**Serum metabolome of HCT-116 xenograft-bearing versus healthy male mice**

Human HCT-116 colorectal carcinoma cells were implanted under the skin of male mice and allowed to form tumours. These mice received only the drug vehicle (2% DMSO in PBS) and were compared with healthy untreated mice. Serum taken by cardiac puncture about eight weeks into the experiment was extracted with methanol and analysed by untargeted positive-mode UHPLC-QTOF mass spectrometry.

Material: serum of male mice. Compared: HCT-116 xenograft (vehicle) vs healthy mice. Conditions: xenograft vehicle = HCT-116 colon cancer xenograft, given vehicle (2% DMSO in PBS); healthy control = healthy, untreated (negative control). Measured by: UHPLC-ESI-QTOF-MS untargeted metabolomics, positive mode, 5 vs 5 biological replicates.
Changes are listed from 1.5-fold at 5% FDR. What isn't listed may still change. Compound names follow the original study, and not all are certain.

Of 143 compounds compared, 8 were higher and 7 lower in “xenograft vehicle” than in “healthy control”.

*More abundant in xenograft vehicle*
Elaidic acid: 11×, 5/5 agree; Cortisol: 11×, 5/5 agree; 7-Ketocholesterol: 8.7×, 5/5 agree; 7-Dehydrocholesterol: 6.4×, 5/5 agree; Nutriacholic acid: 2.7×, 5/5 agree; Saccharopine: 2.5×, 5/5 agree; Ethanolamine: 1.5×, 5/5 agree.

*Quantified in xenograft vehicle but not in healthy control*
Aldosterone: 5/5 replicates.

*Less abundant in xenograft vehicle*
Cytidine: 41×, 5/5 agree; Cytosine: 20×, 4/4 agree; Deoxycytidine: 11×, 4/4 agree; Taurocholic acid: 9×, 5/5 agree; Methylhippuric acid: 1.9×, 5/5 agree; Alanine: 1.8×, 5/5 agree; 2,5-Furandicarboxylic acid: 1.7×, 5/5 agree.

The pyrimidine nucleosides cytidine and deoxycytidine, together with the base cytosine, are far lower in tumour-bearing mice. Elaidic acid, a trans fatty acid, and the sterols 7-ketocholesterol and 7-dehydrocholesterol are higher. Identities come from spectral library matching, 7-ketocholesterol can also form by cholesterol oxidation during sample handling, and mice make mainly corticosterone rather than cortisol, so the cortisol assignment is uncertain.